## Mus musculus RTRAF, RNA transcription, translation and transport factor protein (entries 1 to 211 of 422)

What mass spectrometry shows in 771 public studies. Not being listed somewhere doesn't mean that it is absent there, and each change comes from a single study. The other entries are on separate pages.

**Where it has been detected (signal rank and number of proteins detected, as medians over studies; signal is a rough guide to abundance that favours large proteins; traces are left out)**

- CGR8 cells — #280 of 6000 (1 study)
- mini-oocytes — #340 of 6000 (1 study)
- colon epithelium (Mus musculus with Citrobacter rodentium) — #380 of 6300 (1 study)
- embryo head — #420 of 7400 (1 study)
- forebrain excitatory neurons — #350 of 4700 (1 study)
- pluripotent stem cells — #450 of 7000 (1 study)
- spermatocytes — #460 of 7000 (1 study)
- spinal cord neural stem cells — #420 of 5400 (1 study)
- bone marrow inflammatory monocytes — #470 of 6700 (1 study)
- neural retina — #470 of 6200 (2 studies, 440 to 490)
- B16-F10 cells — #520 of 7400 (1 study)
- iKras PDAC cells — #440 of 5100 (1 study)
- dentate gyrus granule cell layer — #410 of 3700 (1 study)
- cone photoreceptors — #240 of 1100 (1 study)
- spinal cord stem cell cultures — #500 of 4900 (1 study)
- liver sinusoidal endothelial cells — #570 of 6500 (1 study)
- glomeruli — #730 of 9700 (1 study)
- embryonic cerebral cortex — #600 of 6200 (2 studies, 490 to 710)
- Th2 cells — #640 of 7200 (2 studies, 440 to 850)
- spermatogonia — #590 of 5900 (2 studies, 410 to 770)
- round spermatids — #610 of 6100 (2 studies, 390 to 820)
- MEF cells — #560 of 5100 (1 study)
- E0771 cells — #610 of 6000 (1 study)
- KPK cells — #490 of 3700 (1 study)
- embryo — #610 of 5400 (2 studies, 330 to 890)
- neocortex — #610 of 5100 (1 study)
- lung fibroblasts — #720 of 7100 (1 study)
- neural stem cells — #520 of 3600 (4 studies, 280 to 980)
- fibroblasts — #690 of 6400 (2 studies, 620 to 770)
- activated splenocytes — #630 of 5000 (1 study)
- calvarial osteoblasts — #630 of 4800 (1 study)
- oocytes and preimplantation embryos — #460 of 2600 (1 study)
- blood progenitor cells — #830 of 8300 (1 study)
- Renca cells — #280 of 920 (1 study)
- CLU177 cells — #600 of 4100 (1 study)
- hematopoietic progenitor cells — #770 of 6600 (1 study)
- neuroblastoma tumor — #860 of 8200 (2 studies, 830 to 890)
- KP-1 cells — #570 of 3600 (1 study)
- astrocytes — #790 of 6800 (2 studies, 740 to 830)
- cortical cultures (Mus musculus with Human alphaherpesvirus 1) — #610 of 4100 (1 study)
- forepaw — #570 of 3500 (1 study)
- intestine — #860 of 7600 (3 studies, 520 to 970)
- BMA3.1A7 cells — #740 of 5500 (1 study)
- CD8+ T cells — #820 of 6500 (14 studies, middle half 700 to 1100)
- lens — #560 of 3100 (2 studies, 550 to 570)
- bEnd.3 cells — #740 of 5300 (2 studies, 500 to 1000)
- testis — #790 of 5900 (7 studies, 620 to 2100)
- B16 cells — #770 of 5600 (1 study)
- cortical neurons (Mus musculus with West Nile virus) — #720 of 4800 (1 study)
- rod photoreceptors — #340 of 1100 (1 study)
- microglia — #820 of 6000 (9 studies, middle half 660 to 1100)
- kidney glomerulus — #990 of 8800 (1 study)
- diaphragm — #840 of 6100 (1 study)
- dorsal root ganglion — #950 of 7900 (3 studies, 600 to 1200)
- somites — #930 of 7500 (1 study)
- retinal progenitor cells — #740 of 4700 (1 study)
- pancreatic epithelial cells — #790 of 5400 (1 study)
- gastruloids — #770 of 5000 (1 study)
- full-grown oocytes — #620 of 3200 (2 studies)
- splenic red pulp macrophages — #880 of 6400 (1 study)
- pancreas — #950 of 7400 (2 studies, 780 to 1100)
- primary neurons — #1100 of 9200 (1 study)
- LLC cells — #820 of 5500 (1 study)
- hippocampal CA pyramidal cell layer — #680 of 3800 (1 study)
- small cell lung cancer cells — #840 of 5700 (1 study)
- embryonic stem cells — #790 of 4900 (26 studies, middle half 630 to 1000)
- primary myoblasts — #800 of 5000 (2 studies, 760 to 840)
- immortalized bone marrow-derived macrophages — #750 of 4400 (5 studies, 640 to 1700)
- peritoneal macrophages — #930 of 6800 (1 study)
- peripheral nerve — #620 of 2900 (1 study)
- anterior presomitic mesoderm — #1000 of 7500 (1 study)
- head — #880 of 5800 (1 study)
- suprachiasmatic nucleus — #450 of 1500 (1 study)
- left atrium — #860 of 5500 (1 study)
- T-cell blasts — #750 of 4100 (1 study)
- alveolar type 2 cells — #720 of 3700 (1 study)
- Hoxb8 progenitor cells — #810 of 4800 (1 study)
- Ba/F3 cells — #830 of 4900 (3 studies, 620 to 870)
- marginal zone B cells — #830 of 4900 (1 study)
- large intestine — #1000 of 7300 (1 study)
- splenic marginal zone B cells — #840 of 4900 (1 study)
- olfactory bulb — #820 of 4800 (2 studies, 570 to 1100)
- Hoxb8-derived macrophages — #860 of 5100 (2 studies, 540 to 1200)
- preCFU-E bone marrow progenitors — #800 of 4400 (1 study)
- cortical projection neurons — #460 of 1400 (1 study)
- Hepa 1-6 cells — #1100 of 7800 (1 study)
- right atrium — #900 of 5500 (1 study)
- activated B cells — #1100 of 7800 (2 studies)
- activated T cells — #580 of 2300 (1 study)
- kidney medullary cells — #800 of 4200 (1 study)
- spleen T cells — #710 of 3300 (1 study)
- liver-recruited macrophages — #840 of 4600 (1 study)
- C2C12 myotubes — #760 of 3700 (4 studies, 360 to 1400)
- bone marrow pro/pre-B cells — #800 of 4200 (1 study)
- ML-1 cells — #1000 of 7000 (1 study)
- muscle — #740 of 3500 (2 studies, 700 to 790)
- J774A.1 cells — #980 of 5900 (1 study)
- embryonic fibroblasts — #890 of 4800 (24 studies, middle half 780 to 1200)
- NIH-3T3 cells — #820 of 4100 (8 studies, middle half 720 to 940)
- AML cells — #960 of 5600 (1 study)
- macrophages — #950 of 5500 (2 studies, 600 to 1300)
- RAW264.7 cells (Mus musculus with Streptococcus suis) — #680 of 2800 (1 study)
- Th17 cells — #880 of 4600 (2 studies, 800 to 960)
- ovary — #1100 of 6900 (2 studies)
- back skin — #790 of 3600 (1 study)
- cortical cultures — #680 of 2700 (2 studies, 650 to 700)
- lymph node T cells — #1100 of 7000 (1 study)
- podocytes — #970 of 5500 (2 studies, 960 to 980)
- MIN6 cells — #990 of 5600 (2 studies, 540 to 1400)
- γδT17 cells — #1000 of 6100 (1 study)
- posterior presomitic mesoderm — #1100 of 7400 (1 study)
- skin fibroblasts — #980 of 5400 (1 study)
- CD4+ T cells — #1000 of 6100 (9 studies, middle half 780 to 1300)
- cortical GFP-negative cells — #840 of 3900 (2 studies, 410 to 1300)
- BV-2 cells — #1000 of 6000 (5 studies, 450 to 1300)
- forebrain — #920 of 4700 (2 studies, 860 to 970)
- cytotoxic T cells — #1100 of 6600 (5 studies, 770 to 1200)
- hematopoietic stem cells — #970 of 5100 (2 studies, 360 to 1600)
- spleen B cells — #1100 of 5900 (2 studies, 960 to 1200)
- prefrontal cortex — #1000 of 5600 (4 studies, 760 to 1100)
- RAW264.7 cells — #1000 of 5300 (3 studies, 750 to 1600)
- spleen — #1100 of 6600 (11 studies, middle half 1000 to 1400)
- renal proximal tubule cells — #630 of 2000 (1 study)
- C2C12 cells — #1100 of 6100 (2 studies, 670 to 1500)
- hypothalamus — #1100 of 6000 (7 studies, 860 to 1600)
- submandibular gland — #860 of 3900 (1 study)
- blastocyst — #910 of 4300 (4 studies, 860 to 1500)
- MutuDC cells — #1100 of 6400 (1 study)
- pre-B cells — #780 of 3000 (2 studies, 670 to 880)
- Neuro-2a cells — #1000 of 5200 (4 studies, 600 to 1100)
- preMegE bone marrow progenitors — #930 of 4200 (1 study)
- mammary tumor cells — #750 of 2800 (2 studies, 570 to 940)
- T cells — #1000 of 5100 (4 studies, 990 to 1100)
- bone marrow neutrophils — #890 of 3700 (2 studies, 780 to 990)
- pancreatic cancer organoids — #1000 of 5100 (1 study)
- sublingual gland — #910 of 3900 (1 study)
- neural progenitor cells — #710 of 2400 (3 studies, 440 to 780)
- MH22a cells — #1200 of 6300 (1 study)
- ventral tegmental area — #850 of 3200 (1 study)
- pericytes — #1100 of 5000 (1 study)
- retina — #920 of 3800 (14 studies, middle half 650 to 1100)
- cultured microglia — #1300 of 7000 (1 study)
- peritoneal exudate cells — #1100 of 4700 (1 study)
- metaphase II oocytes — #620 of 1600 (1 study)
- B cells — #1200 of 6000 (3 studies, 920 to 1400)
- stomach — #1400 of 7700 (3 studies, 1100 to 1500)
- reticulocytes — #700 of 2000 (1 study)
- Paneth cells (Mus musculus with Salmonella enterica) — #1100 of 4600 (1 study)
- naive CD4+ T cells — #750 of 2300 (2 studies, 670 to 840)
- proximal colon — #1200 of 5900 (1 study)
- lung tumor — #1100 of 5000 (2 studies, 950 to 1300)
- immortalized macrophages — #1100 of 4900 (1 study)
- heart left ventricle — #1000 of 4200 (3 studies, 950 to 1100)
- cecum — #1000 of 4200 (1 study)
- intestinal organoids — #1100 of 4600 (3 studies, 1100 to 1300)
- primary hepatocytes — #1100 of 4900 (2 studies)
- distal colon — #1200 of 6000 (1 study)
- cortico-hippocampal neurons — #1000 of 3800 (1 study)
- bone marrow-derived macrophages — #1200 of 5100 (11 studies, middle half 870 to 1500)
- kidney tubules — #1300 of 6100 (2 studies, 1100 to 1400)
- LM3 cells — #1200 of 5800 (1 study)
- Paneth cells — #1100 of 4600 (1 study)
- cerebral cortex — #1100 of 4500 (15 studies, middle half 1000 to 1500)
- lacrimal gland — #630 of 1500 (1 study)
- pancreatic islets — #1300 of 5700 (6 studies, 770 to 2200)
- 2-cell embryo — #720 of 1800 (2 studies, 640 to 800)
- bone marrow — #1100 of 4400 (4 studies, 620 to 1900)
- tail tendon — #810 of 2300 (1 study)
- AML12 cells — #1100 of 4100 (3 studies, 800 to 1600)
- jejunum — #1000 of 3600 (3 studies, 700 to 1800)
- lung adenocarcinoma cells — #1300 of 5500 (1 study)
- cochlea — #610 of 1300 (1 study)
- cerebellum — #1200 of 4500 (10 studies, middle half 940 to 1500)
- tendon — #930 of 3000 (2 studies, 540 to 1300)
- fetal liver HSPCs — #1000 of 3800 (1 study)
- muscle satellite cells — #890 of 2700 (1 study)
- TtT/GF cells — #760 of 2000 (1 study)
- thymus — #1500 of 7800 (3 studies, 1200 to 1900)
- right ventricle — #1200 of 4800 (4 studies, 700 to 1500)
- hippocampal neurons — #1500 of 7300 (2 studies, 970 to 2000)
- intestinal epithelial cells — #1500 of 7300 (1 study)
- alveolar macrophages — #1100 of 4000 (1 study)
- granulosa cells — #990 of 3200 (1 study)
- epididymal white adipose tissue — #1200 of 4800 (3 studies, 1200 to 1400)
- ileum — #1100 of 3800 (2 studies, 860 to 1300)
- mIMCD-3 cells — #1300 of 5100 (2 studies, 940 to 1600)
- striatum — #1300 of 5700 (7 studies, 650 to 2800)
- morula — #1000 of 3300 (3 studies, 870 to 1600)
- lung — #1300 of 5800 (17 studies, middle half 1100 to 1700)
- colon epithelial cells — #1200 of 4700 (5 studies, 590 to 1800)
- germinal vesicle oocytes — #1100 of 3800 (2 studies, 660 to 1500)
- NCU10K cells — #1100 of 3600 (1 study)
- CT26 cells — #820 of 2100 (1 study)
- small intestine epithelium — #1200 of 4200 (2 studies, 1100 to 1200)
- 1-cell embryo — #810 of 2000 (2 studies, 660 to 950)
- muscle stem cells — #1400 of 5900 (2 studies, 1200 to 1500)
- liver — #1200 of 4800 (82 studies, middle half 1000 to 1500)
- extensor digitorum longus muscle — #1100 of 3400 (2 studies, 760 to 1400)
- MII oocytes — #1300 of 5200 (3 studies, 720 to 1800)
- GT1-7 cells — #1100 of 3700 (1 study)
- muscle-tendon junction — #1100 of 3400 (1 study)
- kidney — #1300 of 5200 (24 studies, middle half 1100 to 1500)
- skin — #950 of 2700 (3 studies, 700 to 1100)
- 8-cell embryo — #900 of 2400 (3 studies, 740 to 1300)
- brown adipose tissue — #1300 of 4600 (9 studies, middle half 1200 to 2000)
- 4-cell embryo — #830 of 2000 (3 studies, 830 to 1500)
- reprogrammed hepatocytes — #1100 of 3800 (1 study)
- aorta — #1200 of 4000 (4 studies, 820 to 2100)
- bone marrow monocytes — #1200 of 4100 (1 study)
- Pfa1 cells — #1200 of 4100 (1 study)
- flexor digitorum brevis muscle — #770 of 1700 (1 study)